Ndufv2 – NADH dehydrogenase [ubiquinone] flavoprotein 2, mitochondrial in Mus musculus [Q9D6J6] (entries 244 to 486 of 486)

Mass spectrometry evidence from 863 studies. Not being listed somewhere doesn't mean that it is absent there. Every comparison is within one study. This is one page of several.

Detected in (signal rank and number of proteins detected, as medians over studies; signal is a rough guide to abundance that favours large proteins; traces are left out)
  B16 cells  rank 1800 of 5600 (1 study)
  2-cell embryo  rank 1100 of 1800 (2 studies, 920 to 1200)
  LM3 cells  rank 1900 of 5800 (1 study)
  bone marrow-derived macrophages  rank 1900 of 5600 (10 studies, middle half 1700 to 2200)
  mIMCD-3 cells  rank 1800 of 5100 (2 studies, 1700 to 1900)
  blastocyst  rank 1700 of 4300 (4 studies, 1100 to 2800)
  RAW264.7 cells (Mus musculus with Streptococcus suis)  rank 1400 of 2800 (1 study)
  B16-F10 cells  rank 2200 of 7400 (1 study)
  spleen B cells  rank 2000 of 5900 (2 studies, 1200 to 2800)
  lymph node T cells  rank 2200 of 7000 (1 study)
  pluripotent stem cells  rank 2200 of 7000 (1 study)
  CLU177 cells  rank 1700 of 4100 (1 study)
  metaphase II oocytes  rank 1100 of 1600 (1 study)
  LLC cells  rank 1900 of 5500 (1 study)
  BMA3.1A7 cells  rank 1900 of 5500 (1 study)
  immortalized macrophages  rank 1800 of 4900 (1 study)
  gastruloids  rank 1900 of 5000 (1 study)
  ear dermis  rank 1200 of 2000 (1 study)
  J774A.1 cells  rank 2100 of 5900 (1 study)
  preosteoclasts  rank 2100 of 5600 (1 study)
  back skin dermis  rank 1200 of 1900 (1 study)
  AML12 cells  rank 1800 of 4100 (3 studies, 1000 to 2200)
  granulosa cells  rank 1600 of 3200 (1 study)
  inhibitory forebrain neurons  rank 1700 of 3800 (1 study)
  lung adenocarcinoma cells  rank 2100 of 5500 (1 study)
  late 2-cell embryo  rank 2000 of 5200 (2 studies, 1800 to 2300)
  CGR8 cells  rank 2200 of 6000 (1 study)
  podocytes  rank 2100 of 5500 (2 studies, 1900 to 2300)
  pericytes  rank 2000 of 5000 (1 study)
  Pfa1 embryonic fibroblasts  rank 1500 of 2800 (1 study)
  urine  rank 1300 of 2000 (1 study)
  bone marrow monocytes  rank 1900 of 4100 (1 study)
  pulmonary artery smooth muscle cells  rank 1400 of 2200 (1 study)
  lens  rank 1600 of 3100 (2 studies, 1100 to 2100)
  cultured microglia  rank 2500 of 7000 (1 study)
  lung neutrophils  rank 1800 of 3800 (1 study)
  naive CD4+ T cells  rank 1600 of 3100 (1 study)
  late 1-cell embryo  rank 2200 of 5200 (2 studies, 1800 to 2600)
  bEnd.3 cells  rank 2200 of 5300 (2 studies, 2000 to 2400)
  naive CD8+ T cells  rank 2100 of 4700 (2 studies, 2000 to 2200)
  head  rank 2300 of 5800 (1 study)
  C2C12 cells  rank 2400 of 6100 (2 studies, 1400 to 3400)
  hippocampal graft (Homo sapiens with Mus musculus)  rank 2700 of 7600 (1 study)
  MPC3 cells  rank 1600 of 2500 (1 study)
  ML-1 cells  rank 2600 of 7000 (1 study)
  somites  rank 2700 of 7500 (1 study)
  CT26 cells  rank 1500 of 2100 (1 study)
  bone marrow  rank 1600 of 2600 (3 studies, 670 to 1800)
  Th17 cells  rank 2200 of 4600 (2 studies, 1400 to 3000)
  Th2 cells  rank 2800 of 7200 (1 study)
  saliva  rank 1800 of 2700 (1 study)
  anterior presomitic mesoderm  rank 2900 of 7500 (1 study)
  Pfa1 cells  rank 2200 of 4100 (1 study)
  lineage-negative bone marrow cells  rank 2200 of 4000 (1 study)
  NIH-3T3 cells  rank 2400 of 4900 (7 studies, 1700 to 2800)
  colon (Mus musculus with Citrobacter rodentium)  rank 2500 of 4700 (1 study)
  mesangial cells  rank 2100 of 3500 (1 study)
  reprogrammed hepatocytes  rank 2200 of 3800 (1 study)
  Hoxb8-derived neutrophils  rank 2300 of 3900 (1 study)
  posterior presomitic mesoderm  rank 3200 of 7400 (1 study)
  T-cell blasts  rank 2400 of 4100 (1 study)
  glomerular endothelial cells  rank 2500 of 4000 (1 study)
  MEF cells  rank 2800 of 5100 (1 study)
  AML cells  rank 3100 of 5600 (1 study)
  spinal cord macrophages  rank 3800 of 8400 (1 study)
  tenocytes  rank 3400 of 6200 (1 study)
  forebrain excitatory neurons  rank 3000 of 4700 (1 study)
  mammary xenograft tumor (Homo sapiens with Mus musculus)  rank 4100 of 8100 (1 study)
  MH22a cells  rank 3700 of 6300 (1 study)
  activated CD4+ T cells  rank 3300 of 4800 (1 study)
  cortical astrocytes  rank 3900 of 6500 (1 study)
  bone marrow inflammatory monocytes  rank 4000 of 6700 (1 study)
  cancer-associated fibroblasts  rank 3600 of 5500 (1 study)
  N9 microglia  rank 3900 of 6300 (1 study)
  NSC-34 cells  rank 4200 of 6300 (1 study)
  E0771 cells  rank 4200 of 6000 (1 study)

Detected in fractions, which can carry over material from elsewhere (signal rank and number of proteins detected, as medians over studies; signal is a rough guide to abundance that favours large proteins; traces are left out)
  heart, membranes  rank 69 of 3800 (2 studies, 62 to 76)
  kidney tubular epithelial cells, mitochondria  rank 68 of 1400 (1 study)
  prefrontal cortex, synaptic membranes  rank 100 of 3100 (1 study)
  kidney, extracted fraction  rank 110 of 2300 (1 study)
  heart, integral membranes  rank 75 of 1100 (1 study)
  brain, mitochondria  rank 120 of 2400 (3 studies, 84 to 150)
  heart, mitochondria  rank 78 of 890 (15 studies, middle half 62 to 88)
  skeletal muscle, mitochondria  rank 74 of 680 (2 studies, 70 to 78)
  hippocampus, synaptic membranes  rank 160 of 2900 (1 study)
  kidney, nuclear extract  rank 270 of 7200 (1 study)
  hippocampus, P2 membrane fraction  rank 190 of 2900 (1 study)
  primary hepatocytes, culture medium  rank 190 of 2900 (1 study)
  brain and spinal cord, myelin  rank 240 of 4400 (1 study)
  hippocampus, synaptosomes  rank 240 of 3900 (6 studies, 140 to 1100)
  skeletal muscle, soluble fraction  rank 220 of 3100 (1 study)
  cerebellum, synaptic membranes  rank 220 of 3000 (1 study)
  brown adipose tissue, mitochondria  rank 130 of 1100 (7 studies, 89 to 210)
  neocortex, polysomes  rank 190 of 2000 (1 study)
  skeletal muscle, integral membranes  rank 150 of 1100 (1 study)
  kidney, mitochondria  rank 160 of 1100 (2 studies, 140 to 170)
  striatum, synaptic mitochondria  rank 160 of 1000 (1 study)
  striatum, synaptosomes  rank 330 of 4300 (2 studies, 190 to 470)
  skeletal muscle, myofibrillar fraction  rank 160 of 1100 (1 study)
  triceps brachii muscle, soluble fraction  rank 140 of 720 (1 study)
  prostate dorsolateral lobe, extracellular matrix  rank 190 of 1200 (1 study)
  brain, membranes  rank 350 of 3700 (4 studies, 130 to 610)
  cerebellar neurons, axons  rank 210 of 1100 (1 study)
  retina photoreceptor segments, photoreceptor segments  rank 340 of 3000 (1 study)
  kidney, integral membranes  rank 260 of 1700 (1 study)
  liver, nuclear extract  rank 520 of 6500 (1 study)
  brain microvessels, microvascular fragments  rank 630 of 9100 (1 study)
  inferior colliculus, synaptosome-enriched P2 fraction  rank 460 of 4700 (1 study)
  cortical neuron soma, soma  rank 510 of 5800 (1 study)
  retina, membranes  rank 440 of 4200 (1 study)
  intestinal organoids, mitochondria  rank 360 of 2700 (1 study)
  cerebral cortex, synaptic fraction  rank 300 of 1700 (1 study)
  brain, synaptoneurosomes  rank 480 of 4300 (1 study)
  brain, peptide fraction (molecular weight cut-off filtrate)  rank 190 of 630 (1 study)
  cerebral cortex, synaptoneurosomes  rank 560 of 5500 (2 studies, 220 to 910)
  synaptosomes  rank 360 of 2300 (2 studies, 360 to 370)
  brain, synaptic vesicles  rank 430 of 3100 (1 study)
  spinal cord, insoluble fraction  rank 480 of 3800 (1 study)
  liver, cytoplasm  rank 630 of 6600 (1 study)
  striatum synaptosomes, synaptosomes  rank 400 of 2500 (1 study)
  striatum, synaptic membranes  rank 420 of 2700 (2 studies, 340 to 500)
  liver, mitochondria  rank 370 of 2000 (7 studies, 240 to 690)
  forebrain, integral membranes  rank 370 of 1900 (1 study)
  bone marrow, membranes  rank 780 of 8500 (1 study)
  spleen, integral membranes  rank 410 of 2200 (1 study)
  cortical neurons, axons  rank 300 of 1100 (1 study)
  cerebral cortex, synaptosomes  rank 720 of 6400 (2 studies, 430 to 1000)
  neocortex, 80S ribosomes  rank 430 of 2200 (1 study)
  hippocampus, FACS-sorted mossy fiber synaptosomes  rank 470 of 2400 (1 study)
  intestine, integral membranes  rank 420 of 1900 (1 study)
  liver, membranes  rank 570 of 3500 (1 study)
  brown adipocytes, mitochondria  rank 590 of 3200 (1 study)
  brain, myelin  rank 430 of 1600 (1 study)
  lung, nuclear extract  rank 960 of 7400 (1 study)
  embryonic stem cells, nucleus  rank 940 of 6700 (1 study)
  mesothelial cells, membranes  rank 930 of 6000 (1 study)
  cortical neuron neurites, neurites  rank 820 of 4500 (1 study)
  small intestinal epithelial cells, membranes  rank 1000 of 6400 (1 study)
  frontal cortex, synaptosomes  rank 760 of 3000 (1 study)
  gonadal white adipocytes, culture medium  rank 1200 of 6900 (1 study)
  embryonic fibroblasts, membranes  rank 990 of 3700 (1 study)
  GT1-7 cells, mitochondria  rank 1000 of 3400 (1 study)
  hepatic stellate cells, membranes  rank 1100 of 3900 (1 study)
  gastrocnemius muscle, soluble fraction  rank 1200 of 4300 (1 study)
  cerebral cortex, cytosol  rank 2100 of 8200 (1 study)

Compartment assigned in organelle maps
  mitochondrion  cortical neurons, kidney, liver, tibialis anterior muscle, E14TG2a cells, RAW264.7 cells

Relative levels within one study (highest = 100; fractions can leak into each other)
  heart mitochondria 100, kidney mitochondria 33, brown adipose tissue mitochondria 31, liver mitochondria 26
  heart 100, kidney 62, lung 61, skeletal muscle 60, down to spleen 36
  kidney 100, lung 8, spleen 2, thymus 2
  BV-2 cells 100, microglia 68, cultured microglia 32
  heart 100, skeletal muscle 36, kidney 32, brain 17, down to spleen 1
  dorsal spinal cord 100, dorsal root ganglion 34, sciatic nerve 29, paw skin 13
  fractions of 4T1 cells: motile vesicles 100, blebbisomes 46, 2800 g pellet 20, large extracellular vesicles 4, down to small extracellular vesicles 1

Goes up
  mTOR inhibitor (5 days) vs normal E4.5 [single pre-implantation mouse embryos]: 1.9× (n=4)
  4 weeks vs 1 week of age [brain of C57BL/6J mice]: 2.8× (n=9)
  12 weeks high-fat diet vs chow diet, in wild type [brown adipose tissue of mice]: 1.6× (n=4)
  Zbed6 knockout vs wild type [C2C12 mouse myoblast cells]: 2×
  CYLD-deficient vs wild-type, day 3 of reprogramming [mouse embryonic fibroblasts and early iPSC colonies during reprogramming with Yamanaka factors]: 1.5× (n=3)
  CYLD-deficient vs wild-type, day 4 of reprogramming [mouse embryonic fibroblasts and early iPSC colonies during reprogramming with Yamanaka factors]: 1.9× (n=3)
  Clpp knockout vs control, both with non-targeting siRNA [immortalized mouse embryonic fibroblasts]: 1.7× (n=3)
  Lonp1 siRNA knockdown (48 h) vs non-targeting siRNA [immortalized mouse embryonic fibroblasts]: 2.2× (n=3)
  Clpp knockout plus Lonp1 knockdown vs control [immortalized mouse embryonic fibroblasts]: 2× (n=3)
  Foxn1 overexpression vs GFP control, both in hypoxia [cultured mouse keratinocytes co-cultured with dermal fibroblasts]: 1.6×
  4 weeks vs 1 week of age [kidney of C57BL/6J mice]: 3.3× (n=10)
  4F mini-oocytes (day 21) vs in vivo fully grown oocytes [oocyte-like cells (mini-oocytes) induced in culture from mouse embryonic stem cells vs fully grown oocytes collected from ovaries of mice]: 2.1× (n=3)
  8F mini-oocytes (day 21) vs in vivo fully grown oocytes [oocyte-like cells (mini-oocytes) induced in culture from mouse embryonic stem cells vs fully grown oocytes collected from ovaries of mice]: 2.1× (n=3)
  cold (5 °C) vs thermoneutral (30 °C), 3 weeks [subcutaneous white adipose tissue of male C57BL/6J mice]: 4.8× (n=5)
  smooth muscle-specific LRP1 knockout vs wild type [superior mesenteric artery of 14-week-old mice]: 2.6× (n=4)
  5% protein vs 20% protein diet, both high-carbohydrate, wild type [white adipose tissue of mice]: 2.9× (n=4)

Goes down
  germline Ucp1 knockout vs wild type [brown adipose tissue of adult mice]: 2× (n=8)
  sorafenib vs DMSO [C2C12 mouse myotubes]: 2.1× (n=3)
  24 h starvation vs untreated [cultured Kras-driven mouse cancer cells (PMXS vector control line)]: 1.4× (n=3)
  CD3/CD28 stimulation for 48 h vs not stimulated, Foxk1 knockout [CD8+ T cells from wild-type mice]: 2× (n=4)
  DSS colitis vs untreated [FFPE colon tissue of mice]: 2.5× (n=3)
  DSS colitis day 80 vs healthy [decellularized extracellular matrix of colon from mice]: 2.8× (n=5)
  Citrobacter rodentium infection (14 days) vs uninfected, in epithelial Dhps-deleted mice [isolated colonic epithelial cells of mice]: 1.8× (n=3)
  wild-type C. rodentium-attached cells (6 dpi) vs uninfected [EpCAM+ colonic epithelial cells sorted from distal colon of C57BL/6 mice]: 1.5× (n=3)
  CRM12 C. rodentium-attached cells (6 dpi) vs uninfected [EpCAM+ colonic epithelial cells sorted from distal colon of C57BL/6 mice]: 1.4× (n=3)
  Usp30 knockout vs wild type, IL-2 maintained [in vitro activated cytotoxic T lymphocytes from mouse, maintained in IL-2]: 4× (n=4)
  Usp30 knockout vs wild type, both restimulated with anti-CD3 for 4.5 h [in vitro activated cytotoxic T lymphocytes from mouse, maintained in IL-2]: 3.1× (n=4)
  Usp30 knockout vs wild type, both restimulated with anti-CD3 for 4.5 h plus cycloheximide [in vitro activated cytotoxic T lymphocytes from mouse, maintained in IL-2]: 4.4× (n=4)
  8 weeks high-fat diet vs 8 weeks regular chow [epididymal visceral white adipose tissue of mice]: 1.9× (n=5)
  4 weeks high-fat diet then 4 weeks chow vs 8 weeks regular chow [epididymal visceral white adipose tissue of mice]: 1.9× (n=5)
  48 h vs 0 h [mouse embryonic stem cell-derived gastruloids]: 1.6× (n=3)
  96 h vs 0 h [mouse embryonic stem cell-derived gastruloids]: 1.8× (n=3)
  120 h vs 0 h [mouse embryonic stem cell-derived gastruloids]: 1.7× (n=3)
  medium from Atg7 knockout adipocytes vs medium from wild type adipocytes, both on high-fat diet [medium conditioned for 24 h by gonadal white adipose tissue adipocytes from high-fat-diet-fed mice]: 1.7× (n=4)
  Clpp knockout vs wild type [heart mitochondria isolated from 17-week-old mice]: 1.5× (n=3)
  Ssbp1 knockout vs control [ultrapure mitochondria isolated from hearts of 11-week-old mice]: 4.1× (n=5)
  Ssbp1 knockout vs control [ultrapure mitochondria isolated from hearts of 17-week-old mice]: 5.8× (n=5)
  heterozygous Chchd10 mutant knock-in vs wild type [heart tissue of mice]: 1.7× (n=4)
  cardiac-specific Cox10 knockout vs wild type [heart of young mice]: 1.4× (n=5)
  Polrmt knockout vs control [Percoll-purified mitochondria from hearts of mice]: 3.9× (n=9)
  Tfam knockout vs control [Percoll-purified mitochondria from hearts of mice]: 7.1× (n=2)
  Mterf4 knockout vs control [Percoll-purified mitochondria from hearts of mice]: 10× (n=4)
  Lrpprc knockout vs control [Percoll-purified mitochondria from hearts of mice]: 2.1× (n=3); this study has 2 more such comparisons
  Slirp knockout vs wild type [Percoll-purified heart mitochondria of 12-week-old C57BL/6N mice]: 1.6× (n=5)
  Barth syndrome model vs wild type, both given solvent [heart tissue of mice]: 2× (n=3)
  Taz knockout vs wild type, both on regular chow [heart of mice fed regular chow or nicotinamide riboside chow]: 2.5× (n=6)
  cardiomyocyte Rhot1/2 knockout vs control, at 4 weeks of age [left ventricular heart tissue of mice with cardiomyocyte-selective Rhot1/2 deletion or controls]: 1.6× (n=6)
  day 4 neutrophils vs day 0 progenitors, control cells [neutrophils differentiated from mouse Hoxb8 cells for 4 days vs mouse Hoxb8 cell-derived progenitors, before differentiation]: 2.1× (n=3)
  LPS (24 h) vs untreated, in Kdm5b knockout cells [immortalized adult-derived mouse microglial (IMG) cells]: 1.5× (n=3)
  Pam3CSK4 (100 ng/mL, 6 h) vs untreated [immortalized bone-marrow-derived macrophages from mice]: 2.1× (n=3)
  extracellular Kdo2-lipid A (1 ng/mL, 24 h) vs untreated [immortalized bone-marrow-derived macrophages from mice]: 1.9× (n=3)
  Pam3CSK4 priming then transfected Kdo2-lipid A vs untreated [immortalized bone-marrow-derived macrophages from mice]: 3.2× (n=3)
  Pam3CSK4 priming then transfected lipid IVa vs untreated [immortalized bone-marrow-derived macrophages from mice]: 3.3× (n=3)
  unilateral ureteral obstruction vs sham operation [kidney of adult mice]: 4.4× (n=5)
  DEN-induced tumor vs nontumor tissue of DEN-treated mice [mitochondria isolated from liver of adult C3H/HeJ mice]: 2.1× (n=9)
  Fbxl4 knockout vs wild type [liver of 1-year-old mice]: 1.5× (n=3)
  IMT vs vehicle, both on a chow diet [liver tissue of adult male C57BL/6N mice on a chow diet]: 2.2× (n=3)
  IMT vs vehicle, both on a high-fat diet [liver tissue of adult male C57BL/6N mice on a high-fat diet]: 2.8× (n=3)
  IMT vs vehicle, both on a chow diet [ultrapure mitochondria isolated from liver of adult male C57BL/6N mice on a chow diet]: 3.1× (n=3)
  IMT vs vehicle, both on a high-fat diet [ultrapure mitochondria isolated from liver of adult male C57BL/6N mice on a high-fat diet]: 3.5× (n=3)
  hepatocyte-specific Atg7 knockout vs control [cytoplasmic fraction of livers from 3-month-old C57BL/6 mice]: 1.7×
  morula vs 8-cell embryo [mouse oocytes and preimplantation embryos]: 1.6× (n=3)
  bafilomycin A1 vs mock [MutuDC dendritic cell line from mouse]: 1.5× (n=3)
  E17 vs E15.5 [polysome fraction from neocortex of CD-1 mice]: 1.5× (n=3)
  valinomycin vs vehicle [mouse NIH-3T3 fibroblasts]: quantified only in DMSO control (n=3)
  Mfn2 knockout vs control, at 8 weeks [YFP-high sorted Purkinje neurons of mice]: 1.8× (n=3)
  IFN-γ activation vs resting [phagosomes isolated from RAW264.7 mouse macrophages]: 3.2× (n=3)
  Pkp2 conditional knockout vs control [right ventricle of mice]: 1.8× (n=5)
  high-fat diet vs control diet [visceral white adipose tissue of adult male C57BL/6 mice]: 1.6× (n=6)

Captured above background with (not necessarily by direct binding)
  SSBP1 antibody vs PABPC1 antibody [antibody-guided proximity-labeling pull-downs from mouse RAW264.7 macrophage cells]: 2.9× (n=3)

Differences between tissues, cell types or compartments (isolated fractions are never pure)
  MoVes vs small EVs [extracellular vesicles from mouse 4T1 breast cancer cells]: 720× higher (n=3)
  MoVes vs large EVs [extracellular vesicles from mouse 4T1 breast cancer cells]: 20× higher (n=3)
  MDVs vs parental mitochondria, PINK1 wild-type [Mus musculus brain]: 3.5× lower (n=3)
  isolated brain endothelial cells vs full brain tissue [Mus musculus]: 1.7× lower (n=4)
  dorsal spinal cord vs dorsal root ganglia [Mus musculus]: 2.9× higher (n=6)
  heart vs brown adipose tissue [Mus musculus mitochondria]: 3.7× higher (n=5)
  heart vs skeletal muscle mitochondria, fed [Mus musculus mitochondria]: 1.9× lower (n=5)
  heart vs skeletal muscle [Mus musculus]: 1.6× higher (n=4)
  kidney vs brain [Mus musculus]: 1.4× higher (n=2)
  kidney vs liver, ZT4 [Mus musculus nuclear extract]: 1.7× higher (n=3)
  kidney vs liver, ZT7 [Mus musculus nuclear extract]: 6.1× higher (n=3)
  liver vs heart [Mus musculus mitochondria]: 3.9× lower (n=5)
  lung vs kidney [Mus musculus]: 14× lower (n=3)
  lung vs liver, ZT7 [Mus musculus nuclear extract]: 2.8× higher (n=3)
  pDC vs cDC2 [Mus musculus]: 9.3× higher (n=4)
  outer nuclear layer vs photoreceptor segments, in control mice [Mus musculus]: 11× lower (n=6)
  right atrium vs right ventricle [heart tissue of mice]: 2× lower (n=3)
  epithelial cell-enriched fraction vs whole jejunum tissue [Mus musculus]: 1.7× higher (n=9)
  tendon vs muscle-tendon junction [soleus muscle of mice, dissected into parts]: 3.5× lower (n=4)
  thymus vs spleen [Mus musculus]: 1.6× lower (n=3)